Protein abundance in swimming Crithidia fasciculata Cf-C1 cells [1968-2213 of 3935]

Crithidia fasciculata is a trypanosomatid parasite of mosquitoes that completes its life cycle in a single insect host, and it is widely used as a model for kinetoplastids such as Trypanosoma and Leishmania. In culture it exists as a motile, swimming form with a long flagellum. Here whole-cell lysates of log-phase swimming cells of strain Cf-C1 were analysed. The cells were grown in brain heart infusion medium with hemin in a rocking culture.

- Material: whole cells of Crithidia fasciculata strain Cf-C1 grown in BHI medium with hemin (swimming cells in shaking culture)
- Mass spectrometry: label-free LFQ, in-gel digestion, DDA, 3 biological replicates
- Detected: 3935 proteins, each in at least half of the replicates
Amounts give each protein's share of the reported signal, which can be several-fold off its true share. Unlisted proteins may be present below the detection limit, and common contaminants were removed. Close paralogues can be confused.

- CFAC1_300061900, casein kinase II, putative [CFAC1_300061900.1-p1] — 28 ppm
- CFAC1_160020500, deoxyhypusine hydroxylase, putative [CFAC1_160020500.1-p1] — 28 ppm
- CFAC1_260009400, Vps51/Vps67, putative [CFAC1_260009400.1-p1] — 28 ppm
- CFAC1_290005000, hypothetical protein, conserved [CFAC1_290005000.1-p1] — 28 ppm
- CFAC1_260043600, Domain of unknown function (DUF814), putative [CFAC1_260043600.1-p1] — 28 ppm
- CFAC1_150011100, hypothetical protein, conserved [CFAC1_150011100.1-p1] — 28 ppm
- CFAC1_120026000, Kinesin motor domain containing protein, putative [CFAC1_120026000.1-p1] — 28 ppm
- CFAC1_110013700, Ion channel, putative [CFAC1_110013700.1-p1] — 28 ppm
- CFAC1_150025200, Cathepsin propeptide inhibitor domain (I29)/Papain family cysteine protease, putative [CFAC1_150025200.1-p1] — 28 ppm
- CFAC1_140009800, DnaJ domain containing protein, putative [CFAC1_140009800.1-p1] — 28 ppm
- CFAC1_300007800, histone H2B variant [CFAC1_300007800.1-p1] — 28 ppm
- CFAC1_210034350, FtsJ cell division protein, putative [CFAC1_210034350.1-p1] — 28 ppm
- CFAC1_120016900, Nucleolar protein,Nop52, putative [CFAC1_120016900.1-p1] — 28 ppm
- CFAC1_290033100, calcium channel protein, putative [CFAC1_290033100.1-p1] — 28 ppm
- CFAC1_270032700, Mitochondrial ribosomal protein L51 / S25 / CI-B8 domain containing protein, putative [CFAC1_270032700.1-p1] — 28 ppm
- CFAC1_150016700, kinesin, putative [CFAC1_150016700.1-p1] — 28 ppm
- CFAC1_240028800, 3-hydroxyacyl-CoA dehydrogenase, C-terminal domain containing protein, putative [CFAC1_240028800.1-p1] — 28 ppm
- CFAC1_030013700, palmitoyl acyltransferase 1, putative [CFAC1_030013700.1-p1] — 28 ppm
- CFAC1_140012500, tubulin-specific chaperone, putative [CFAC1_140012500.1-p1] — 28 ppm
- CFAC1_160020400, hypothetical protein, conserved [CFAC1_160020400.1-p1] — 28 ppm
- CFAC1_090018000, hydrolase, alpha/beta fold family-like protein [CFAC1_090018000.1-p1] — 28 ppm
- CFAC1_230025400, hypothetical protein, conserved [CFAC1_230025400.1-p1] — 28 ppm
- CFAC1_190009900, 19S proteasome non-atpase subunit 8 [CFAC1_190009900.1-p1] — 28 ppm
- CFAC1_270025700, hypothetical protein, conserved [CFAC1_270025700.1-p1] — 28 ppm
- CFAC1_260027100, mitochondrial oligo_U binding protein TBRGG1, putative [CFAC1_260027100.1-p1] — 28 ppm
- CFAC1_250014800, zinc finger protein family member, putative [CFAC1_250014800.1-p1] — 28 ppm
- CFAC1_220012700, RNA-binding protein, putative [CFAC1_220012700.1-p1] — 28 ppm
- CFAC1_210027700, Nop14-like family, putative [CFAC1_210027700.1-p1] — 28 ppm
- CFAC1_030009500, Mitochondrial 39-S ribosomal protein L47 (MRP-L47), putative [CFAC1_030009500.1-p1] — 28 ppm
- CFAC1_160006100, hypothetical protein, conserved [CFAC1_160006100.1-p1] — 28 ppm
- CFAC1_280064900, Rab3 GTPase-activating protein regulatory subunit N-terminus, putative [CFAC1_280064900.1-p1] — 28 ppm
- CFAC1_240036300, zinc finger protein family member, putative [CFAC1_240036300.1-p1] — 28 ppm
- CFAC1_270055300, Symplekin tight junction protein C terminal, putative [CFAC1_270055300.1-p1] — 28 ppm
- CFAC1_290017000, DnaJ domain/Domain of unknown function (DUF3395), putative [CFAC1_290017000.1-p1] — 28 ppm
- CFAC1_260054500, Protein of unknown function (DUF2817), putative [CFAC1_260054500.1-p1] — 27 ppm
- CFAC1_270068300, DnaJ domain containing protein, putative [CFAC1_270068300.1-p1] — 27 ppm
- CFAC1_200012400, hypothetical protein, conserved [CFAC1_200012400.1-p1] — 27 ppm
- CFAC1_150006600, agmatinase-like protein [CFAC1_150006600.1-p1] — 27 ppm
- CFAC1_240017900, small nuclear ribonucleoprotein, putative [CFAC1_240017900.1-p1] — 27 ppm
- CFAC1_210019700, dynein light chain, putative [CFAC1_210019700.1-p1] — 27 ppm
- CFAC1_270058400, ferredoxin, 2fe-2s-like protein [CFAC1_270058400.1-p1] — 27 ppm
- CFAC1_080014200, hypothetical protein, conserved [CFAC1_080014200.1-p1] — 27 ppm
- CFAC1_180008900, developmentally regulated phosphoprotein-like protein [CFAC1_180008900.1-p1] — 27 ppm
- CFAC1_180014200, hypothetical protein, conserved [CFAC1_180014200.1-p1] — 27 ppm
- CFAC1_170011400, nuclear cap binding complex subunit CBP30, putative [CFAC1_170011400.1-p1] — 27 ppm
- CFAC1_150011900, ATP-binding cassette protein subfamily G, member 5 [CFAC1_150011900.1-p1] — 27 ppm
- CFAC1_300102000, hypothetical protein, conserved [CFAC1_300102000.1-p1] — 27 ppm
- CFAC1_240038300, Amastin surface glycoprotein, putative [CFAC1_240038300.1-p1] — 27 ppm
- CFAC1_210006200, Poly A polymerase regulatory subunit, putative [CFAC1_210006200.1-p1] — 27 ppm
- CFAC1_300045600, cytosolic malate dehydrogenase [CFAC1_300045600.1-p1] — 27 ppm
- CFAC1_040010100, folate/biopterin transporter, putative [CFAC1_040010100.1-p1] — 27 ppm
- CFAC1_300105300, ribosome-interacting GTPase 2, putative [CFAC1_300105300.1-p1] — 27 ppm
- CFAC1_060020100, WD domain, G-beta repeat, putative [CFAC1_060020100.1-p1] — 27 ppm
- CFAC1_090015300, OSM3-like kinesin, putative [CFAC1_090015300.1-p1] — 27 ppm
- CFAC1_290049800, ubiquitin-like protein [CFAC1_290049800.1-p1] — 27 ppm
- CFAC1_110022300, hypothetical protein, conserved [CFAC1_110022300.1-p1] — 27 ppm
- CFAC1_050018400, elongation factor-1 gamma [CFAC1_050018400.1-p1] — 27 ppm
- CFAC1_080014800, hypothetical protein, conserved [CFAC1_080014800.1-p1] — 27 ppm
- CFAC1_250009700, NUDIX hydrolase protein, conserved [CFAC1_250009700.1-p1] — 27 ppm
- CFAC1_070007600, 6-phosphofructo-2-kinase/fructose-2,6-biphosphatase, putative [CFAC1_070007600.1-p1] — 27 ppm
- CFAC1_260027600, AdoMet dependent proline di-methyltransferase, putative [CFAC1_260027600.1-p1] — 27 ppm
- CFAC1_300053600, MYND finger containing protein, putative [CFAC1_300053600.1-p1] — 27 ppm
- CFAC1_230016500, hypothetical protein, conserved [CFAC1_230016500.1-p1] — 27 ppm
- CFAC1_130014800, aspartyl-tRNA synthetase, putative [CFAC1_130014800.1-p1] — 27 ppm
- CFAC1_110009300, hypothetical protein, conserved [CFAC1_110009300.1-p1] — 26 ppm
- CFAC1_270008100, nucleolar protein, putative [CFAC1_270008100.1-p1] — 26 ppm
- CFAC1_290008400, hypothetical protein, conserved [CFAC1_290008400.1-p1] — 26 ppm
- CFAC1_060018000, hypothetical protein, conserved [CFAC1_060018000.1-p1] — 26 ppm
- CFAC1_100010400, ubiqitin hydrolase, putative [CFAC1_100010400.1-p1] — 26 ppm
- CFAC1_040016000, hypothetical protein, conserved [CFAC1_040016000.1-p1] — 26 ppm
- CFAC1_130026400, mitochondrial structure specific endonuclease I (SSE-1), putative [CFAC1_130026400.1-p1] — 26 ppm
- CFAC1_210024300, ACT domain containing protein, putative [CFAC1_210024300.1-p1] — 26 ppm
- CFAC1_230035300, CBF/Mak21 family, putative [CFAC1_230035300.1-p1] — 26 ppm
- CFAC1_220020400, hypothetical protein, conserved [CFAC1_220020400.1-p1] — 26 ppm
- CFAC1_230022600, Ribosome assembly protein rrb1, putative [CFAC1_230022600.1-p1] — 26 ppm
- CFAC1_280047900, hypothetical protein, conserved [CFAC1_280047900.1-p1] — 26 ppm
- CFAC1_100026000, ras-like small GTPases, putative [CFAC1_100026000.1-p1] — 26 ppm
- CFAC1_070014200, hypothetical protein, conserved [CFAC1_070014200.1-p1] — 26 ppm
- CFAC1_150007300, vacuolar type h+ ATPase subunit, putative [CFAC1_150007300.1-p1] — 26 ppm
- CFAC1_090006300, ADP-ribosylation factor-like protein 1 [CFAC1_090006300.1-p1] — 26 ppm
- CFAC1_300012400, Cytoplasmic dynein 2 heavy chain (DYNC2H1), putative [CFAC1_300012400.1-p1] — 26 ppm
- CFAC1_250012000, DNAJ domain protein, putative [CFAC1_250012000.1-p1] — 26 ppm
- CFAC1_150014300, oxidoreductase-like protein [CFAC1_150014300.1-p1] — 26 ppm
- CFAC1_160027700, hypothetical protein, conserved [CFAC1_160027700.1-p1] — 26 ppm
- CFAC1_070005700, hypothetical protein [CFAC1_070005700.1-p1] — 26 ppm
- CFAC1_270022500, hypothetical protein, conserved [CFAC1_270022500.1-p1] — 26 ppm
- CFAC1_240036800, KRI1-like family/KRI1-like family C-terminal, putative [CFAC1_240036800.1-p1] — 26 ppm
- CFAC1_240022900, cyclophilin 6, putative [CFAC1_240022900.1-p1] — 26 ppm
- CFAC1_060019800, hypothetical protein [CFAC1_060019800.1-p1] — 26 ppm
- CFAC1_110016800, Ribosomal prokaryotic L21 protein, putative [CFAC1_110016800.1-p1] — 26 ppm
- CFAC1_170030800, tRNA (Uracil-5-)-methyltransferase, putative [CFAC1_170030800.1-p1] — 26 ppm
- CFAC1_280035800, hypothetical protein, conserved [CFAC1_280035800.1-p1] — 26 ppm
- CFAC1_200013700, FAD dependent oxidoreductase, putative [CFAC1_200013700.1-p1] — 26 ppm
- CFAC1_170031900, CHORD, putative [CFAC1_170031900.1-p1] — 26 ppm
- CFAC1_080009500, ubiquitin-protein ligase-like, putative [CFAC1_080009500.1-p1] — 26 ppm
- CFAC1_100014500, Leucine rich repeat N-terminal domain containing protein, putative [CFAC1_100014500.1-p1] — 26 ppm
- CFAC1_140011500, serine carboxypeptidase (CBP1), putative [CFAC1_140011500.1-p1] — 26 ppm
- CFAC1_300020800, copine i-like protein [CFAC1_300020800.1-p1] — 25 ppm
- CFAC1_290055500, acyl-CoA binding protein, putative [CFAC1_290055500.1-p1] — 25 ppm
- CFAC1_290069400, Cytoplasmic dynein 2 heavy chain (DYNC2H1), putative [CFAC1_290069400.1-p1] — 25 ppm
- CFAC1_120017600, dynein light chain, putative [CFAC1_120017600.1-p1] — 25 ppm
- CFAC1_120028500, Clustered mitochondria, putative [CFAC1_120028500.1-p1] — 25 ppm
- CFAC1_290064200, zinc finger/Zinc finger domain containing protein, putative [CFAC1_290064200.1-p1] — 25 ppm
- CFAC1_100010100, Domain of unknown function (DUF4586), putative [CFAC1_100010100.1-p1] — 25 ppm
- CFAC1_270022800, hypothetical protein, conserved [CFAC1_270022800.1-p1] — 25 ppm
- CFAC1_300022200, phenylalanine-4-hydroxylase [CFAC1_300022200.1-p1] — 25 ppm
- CFAC1_290056100, Domain of unknown function DUF21/CBS domain containing protein, putative [CFAC1_290056100.1-p1] — 25 ppm
- CFAC1_190020000, Maf-like protein, putative [CFAC1_190020000.1-p1] — 25 ppm
- CFAC1_230045000, hypothetical protein, conserved [CFAC1_230045000.1-p1] — 25 ppm
- CFAC1_020011400, GTPase, putative [CFAC1_020011400.1-p1] — 25 ppm
- CFAC1_280010700, Sugar (and other) transporter, putative [CFAC1_280010700.1-p1] — 25 ppm
- CFAC1_250019600, hypothetical protein, conserved [CFAC1_250019600.1-p1] — 25 ppm
- CFAC1_090015800, hypothetical protein, conserved [CFAC1_090015800.1-p1] — 25 ppm
- CFAC1_180019100, DNAj-like protein [CFAC1_180019100.1-p1] — 25 ppm
- CFAC1_300070400, short chain dehydrogenase, putative [CFAC1_300070400.1-p1] — 25 ppm
- CFAC1_260011500, hypothetical protein, conserved [CFAC1_260011500.1-p1] — 25 ppm
- CFAC1_220040900, hypothetical protein, conserved [CFAC1_220040900.1-p1] — 25 ppm
- CFAC1_130010000, tubulin-tyrsoine ligase-like protein [CFAC1_130010000.1-p1] — 25 ppm
- CFAC1_280075300, protein-l-isoaspartate o-methyltransferase, putative [CFAC1_280075300.1-p1] — 25 ppm
- CFAC1_220035600, Putative GTPase activating protein for Arf, putative [CFAC1_220035600.1-p1] — 25 ppm
- CFAC1_200010100, hypothetical protein, conserved [CFAC1_200010100.1-p1] — 25 ppm
- CFAC1_270045700, tryparedoxin 3, putative [CFAC1_270045700.1-p1] — 25 ppm
- CFAC1_260017600, hypothetical protein [CFAC1_260017600.1-p1] — 25 ppm
- CFAC1_010017100, ABC transporter, putative [CFAC1_010017100.1-p1] — 25 ppm
- CFAC1_240033200, CBS domain protein, conserved [CFAC1_240033200.1-p1] — 24 ppm
- CFAC1_300044300, Uncharacterized ACR, COG1678, putative [CFAC1_300044300.1-p1] — 24 ppm
- CFAC1_020023300, MRB1-associated protein, putative [CFAC1_020023300.1-p1] — 24 ppm
- CFAC1_300049300, hypothetical protein, conserved [CFAC1_300049300.1-p1] — 24 ppm
- CFAC1_130007000, cytoplasmic translation machinery associated protein, putative [CFAC1_130007000.1-p1] — 24 ppm
- CFAC1_090016300, META domain containing protein, putative [CFAC1_090016300.1-p1] — 24 ppm
- CFAC1_290014000, Glutathione peroxidase, putative [CFAC1_290014000.1-p1] — 24 ppm
- CFAC1_250053300, ATP:cob(I)alamin adenosyltransferase, putative [CFAC1_250053300.1-p1] — 24 ppm
- CFAC1_280079500, Ribosomal protein L1p/L10e family, putative [CFAC1_280079500.1-p1] — 24 ppm
- CFAC1_300007400, phopshatase, putative [CFAC1_300007400.1-p1] — 24 ppm
- CFAC1_010009600, Glutathione S-transferase, N-terminal domain containing protein, putative [CFAC1_010009600.1-p1] — 24 ppm
- CFAC1_210035800, GTP binding protein, putative [CFAC1_210035800.1-p1] — 24 ppm
- CFAC1_260054100, phospholipase c-like protein [CFAC1_260054100.1-p1] — 24 ppm
- CFAC1_100020000, flagellar radial spoke protein-like, putative [CFAC1_100020000.1-p1] — 24 ppm
- CFAC1_260006500, WD domain, G-beta repeat, putative [CFAC1_260006500.1-p1] — 24 ppm
- CFAC1_230043700, MatE, putative [CFAC1_230043700.1-p1] — 24 ppm
- CFAC1_230029100, hypothetical protein [CFAC1_230029100.1-p1] — 24 ppm
- CFAC1_250028000, hypothetical protein, conserved [CFAC1_250028000.1-p1] — 24 ppm
- CFAC1_230045700, Mitochondrial SSU ribosomal protein, putative [CFAC1_230045700.1-p1] — 24 ppm
- CFAC1_210006300, guanine nucleotide-binding protein beta subunit- like protein [CFAC1_210006300.1-p1] — 24 ppm
- CFAC1_240036200, NADH:flavin oxidoreductase / NADH oxidase family, putative [CFAC1_240036200.1-p1] — 24 ppm
- CFAC1_180014000, hypothetical protein, conserved [CFAC1_180014000.1-p1] — 24 ppm
- CFAC1_290035400, hypothetical protein, conserved [CFAC1_290035400.1-p1] — 24 ppm
- CFAC1_230016600, Elongation factor P (EF-P) KOW-like domain containing protein, putative [CFAC1_230016600.1-p1] — 24 ppm
- CFAC1_260052300, hypothetical protein, conserved [CFAC1_260052300.1-p1] — 24 ppm
- CFAC1_170023700, phosphatidic acid phosphatase protein-like protein [CFAC1_170023700.1-p1] — 24 ppm
- CFAC1_300052100, hypothetical protein, conserved [CFAC1_300052100.1-p1] — 24 ppm
- CFAC1_300056200, NADH dehydrogenase subunit NI8M, putative [CFAC1_300056200.1-p1] — 24 ppm
- CFAC1_020020000, hypothetical protein, conserved [CFAC1_020020000.1-p1] — 24 ppm
- CFAC1_210018700, hypothetical protein, conserved [CFAC1_210018700.1-p1] — 24 ppm
- CFAC1_240016500, ATPase family associated with various cellular activities (AAA), putative [CFAC1_240016500.1-p1] — 24 ppm
- CFAC1_080022500, hypothetical protein, conserved [CFAC1_080022500.1-p1] — 24 ppm
- CFAC1_290065700, hypothetical protein, conserved [CFAC1_290065700.1-p1] — 24 ppm
- CFAC1_280048600, hypothetical protein, conserved [CFAC1_280048600.1-p1] — 24 ppm
- CFAC1_210027800, hypothetical protein, conserved [CFAC1_210027800.1-p1] — 24 ppm
- CFAC1_290074900, phosphatidylinositol 3-kinase (tor2), putative [CFAC1_290074900.1-p1] — 24 ppm
- CFAC1_300104300, tRNA (guanine-N(7)-)-methyltransferase, putative [CFAC1_300104300.1-p1] — 24 ppm
- CFAC1_290038200, serine/threonine-protein phosphatase PP1, putative [CFAC1_290038200.1-p1] — 24 ppm
- CFAC1_300012000, Modifier of rudimentary (Mod(r)) protein, putative [CFAC1_300012000.1-p1] — 24 ppm
- CFAC1_300090500, mitochondrial carrier protein, putative [CFAC1_300090500.1-p1] — 23 ppm
- CFAC1_030014800, hypothetical protein, conserved [CFAC1_030014800.1-p1] — 23 ppm
- CFAC1_250042900, HpcH/HpaI aldolase/citrate lyase family, putative [CFAC1_250042900.1-p1] — 23 ppm
- CFAC1_210030100, hypothetical protein, conserved [CFAC1_210030100.1-p1] — 23 ppm
- CFAC1_280037100, hypothetical protein, conserved [CFAC1_280037100.1-p1] — 23 ppm
- CFAC1_230048800, heat shock protein DNAJ, putative [CFAC1_230048800.1-p1] — 23 ppm
- CFAC1_060021500, ATP-dependent RNA helicase, putative [CFAC1_060021500.1-p1] — 23 ppm
- CFAC1_280061000, branch point binding protein, putative [CFAC1_280061000.1-p1] — 23 ppm
- CFAC1_120010400, XRN 5-3 exonuclease N-terminus, putative [CFAC1_120010400.1-p1] — 23 ppm
- CFAC1_180022500, SpoU rRNA Methylase family, putative [CFAC1_180022500.1-p1] — 23 ppm, found in 2 of 3
- CFAC1_300062100, dynein-associated roadblock protein-like protein [CFAC1_300062100.1-p1] — 23 ppm
- CFAC1_020023700, phosphoribosylpyrophosphate synthetase [CFAC1_020023700.1-p1] — 23 ppm
- CFAC1_080014300, hypothetical protein, conserved [CFAC1_080014300.1-p1] — 23 ppm
- CFAC1_280073000, 40S ribosomal protein S8, putative [CFAC1_280073000.1-p1] — 23 ppm
- CFAC1_120010000, 3-Beta-hydroxysteroid-delta(8), delta(7)-isomerase, putative [CFAC1_120010000.1-p1] — 23 ppm
- CFAC1_020015500, MYND zinc finger (ZnF) domain-like protein [CFAC1_020015500.1-p1] — 23 ppm
- CFAC1_020020600, Legume-like lectin family, putative [CFAC1_020020600.1-p1] — 23 ppm
- CFAC1_250020000, hypothetical protein, conserved [CFAC1_250020000.1-p1] — 23 ppm
- CFAC1_220040100, Uncharacterised ACR, YagE family COG1723, putative [CFAC1_220040100.1-p1] — 23 ppm
- CFAC1_210028600, Cytoplasmic dynein 2 heavy chain (DYNC2H1), putative [CFAC1_210028600.1-p1] — 23 ppm
- CFAC1_270015100, mitochondrial RNA binding protein, putative [CFAC1_270015100.1-p1] — 23 ppm
- CFAC1_060022500, ATP diphosphohydrolase [CFAC1_060022500.1-p1] — 23 ppm
- CFAC1_250008000, PUB domain containing protein, putative [CFAC1_250008000.1-p1] — 23 ppm
- CFAC1_030018700, hypothetical protein, conserved [CFAC1_030018700.1-p1] — 23 ppm, found in 2 of 3
- CFAC1_290005700, brix domain containing-like protein [CFAC1_290005700.1-p1] — 23 ppm
- CFAC1_080008500, phosphatidylglycerolphosphate synthase, mitochondrial, putative [CFAC1_080008500.1-p1] — 23 ppm
- CFAC1_260057200, hypothetical protein, conserved [CFAC1_260057200.1-p1] — 23 ppm
- CFAC1_050008250, acidocalcisomal exopolyphosphatase, putative [CFAC1_050008250.1-p1] — 23 ppm
- CFAC1_170008900, Complex 1 protein (LYR family), putative [CFAC1_170008900.1-p1] — 23 ppm
- CFAC1_290050700, hypothetical protein [CFAC1_290050700.1-p1] — 23 ppm
- CFAC1_300040700, Nucleotidyl transferase, putative [CFAC1_300040700.1-p1] — 23 ppm
- CFAC1_060012900, hypothetical protein, conserved [CFAC1_060012900.1-p1] — 22 ppm
- CFAC1_210020100, hypothetical protein, conserved [CFAC1_210020100.1-p1] — 22 ppm
- CFAC1_270030200, hypothetical protein, conserved [CFAC1_270030200.1-p1] — 22 ppm
- CFAC1_120026500, hypothetical protein, conserved [CFAC1_120026500.1-p1] — 22 ppm
- CFAC1_270055500, WD domain, G-beta repeat, putative [CFAC1_270055500.1-p1] — 22 ppm
- CFAC1_120006700, AAA domain/Adenylate kinase, putative [CFAC1_120006700.1-p1] — 22 ppm
- CFAC1_280008000, hypothetical protein, conserved [CFAC1_280008000.1-p1] — 22 ppm
- CFAC1_150009700, Arginosuccinate synthase, putative [CFAC1_150009700.1-p1] — 22 ppm
- CFAC1_280036800, hypothetical protein, conserved [CFAC1_280036800.1-p1] — 22 ppm
- CFAC1_210044300, small nuclear ribonucleoprotein SmD2 [CFAC1_210044300.1-p1] — 22 ppm
- CFAC1_160021900, PQ loop repeat, putative [CFAC1_160021900.1-p1] — 22 ppm
- CFAC1_040009200, protein transport protein SEC23, putative [CFAC1_040009200.1-p1] — 22 ppm
- CFAC1_170028300, hypothetical protein, conserved [CFAC1_170028300.1-p1] — 22 ppm
- CFAC1_210037400, hypothetical protein, conserved [CFAC1_210037400.1-p1] — 22 ppm
- CFAC1_280047500, paraflagellar rod component, putative [CFAC1_280047500.1-p1] — 22 ppm
- CFAC1_230042800, WD domain, G-beta repeat, putative [CFAC1_230042800.1-p1] — 22 ppm
- CFAC1_250009800, dolicholphosphate-mannose synthase, putative [CFAC1_250009800.1-p1] — 22 ppm
- CFAC1_080011700, pre-rrna-processing protein tsr1 homolog [CFAC1_080011700.1-p1] — 22 ppm
- CFAC1_250024900, hypothetical protein, conserved [CFAC1_250024900.1-p1] — 22 ppm
- CFAC1_270034000, hypothetical protein, conserved [CFAC1_270034000.1-p1] — 22 ppm
- CFAC1_280014300, tRNA-splicing ligase RtcB, putative [CFAC1_280014300.1-p1] — 22 ppm
- CFAC1_140007200, Domain of unknown function DUF21/CBS domain containing protein, putative [CFAC1_140007200.1-p1] — 22 ppm
- CFAC1_240023400, ATP-dependent DEAD/H RNA helicase, putative [CFAC1_240023400.1-p1] — 22 ppm
- CFAC1_280077100, replication factor C, subunit 5, putative [CFAC1_280077100.1-p1] — 22 ppm
- CFAC1_230018600, calpain family cysteine protease-like protein [CFAC1_230018600.1-p1] — 22 ppm
- CFAC1_250052000, Ubiquitin-conjugating enzyme, putative [CFAC1_250052000.1-p1] — 22 ppm, found in 2 of 3
- CFAC1_290064800, peroxisome biosynthesis protein-like protein [CFAC1_290064800.1-p1] — 22 ppm
- CFAC1_270032400, hypothetical protein, conserved [CFAC1_270032400.1-p1] — 22 ppm
- CFAC1_090020900, Domain of unknown function (DUF1726)/Helicase/GNAT acetyltransferase 2/Possible tRNA binding domain containing protein, [CFAC1_090020900.1-p1] — 22 ppm
- CFAC1_270005600, Leucine rich repeat, putative [CFAC1_270005600.1-p1] — 22 ppm
- CFAC1_250023500, hypothetical protein, conserved [CFAC1_250023500.1-p1] — 22 ppm
- CFAC1_300020900, copine i-like protein [CFAC1_300020900.1-p1] — 22 ppm
- CFAC1_050008400, poly(A) export protein, putative [CFAC1_050008400.1-p1] — 22 ppm
- CFAC1_280066600, paraflagellar rod component, putative [CFAC1_280066600.1-p1] — 22 ppm
- CFAC1_050006000, Thymidylate kinase, putative [CFAC1_050006000.1-p1] — 22 ppm
- CFAC1_050022300, N-acetyltransferase, putative [CFAC1_050022300.1-p1] — 22 ppm
- CFAC1_210024700, Triose-phosphate Transporter family, putative [CFAC1_210024700.1-p1] — 22 ppm
- CFAC1_190013100, OSM3-like kinesin, putative [CFAC1_190013100.1-p1] — 22 ppm
- CFAC1_240007600, hypothetical protein, conserved [CFAC1_240007600.1-p1] — 22 ppm
- CFAC1_120009200, Ankyrin repeats (3 copies)/Alpha/beta hydrolase family, putative [CFAC1_120009200.1-p1] — 22 ppm
- CFAC1_200026200, hypothetical protein, conserved [CFAC1_200026200.1-p1] — 22 ppm
- CFAC1_300046600, hypothetical protein, conserved [CFAC1_300046600.1-p1] — 22 ppm
- CFAC1_230030200, mitochondrial RNA binding complex 1 subunit, putative [CFAC1_230030200.1-p1] — 22 ppm
- CFAC1_300056000, Golgi transport complex subunit 5, putative [CFAC1_300056000.1-p1] — 22 ppm, found in 2 of 3
- CFAC1_140009600, hypothetical protein, conserved [CFAC1_140009600.1-p1] — 21 ppm
- CFAC1_200028800, UDP-glucose:Glycoprotein Glucosyltransferase, putative [CFAC1_200028800.1-p1] — 21 ppm
- CFAC1_220042500, hypothetical protein, conserved [CFAC1_220042500.1-p1] — 21 ppm
- CFAC1_260036500, Pleckstrin homology domain, putative [CFAC1_260036500.1-p1] — 21 ppm
- CFAC1_290020000, hypothetical protein, conserved [CFAC1_290020000.1-p1] — 21 ppm
- CFAC1_300022500, ATP-dependent RNA helicase, putative [CFAC1_300022500.1-p1] — 21 ppm
- CFAC1_090009400, Dihydrouridine synthase (Dus), putative [CFAC1_090009400.1-p1] — 21 ppm
- CFAC1_290059900, Right handed beta helix region containing protein, putative [CFAC1_290059900.1-p1] — 21 ppm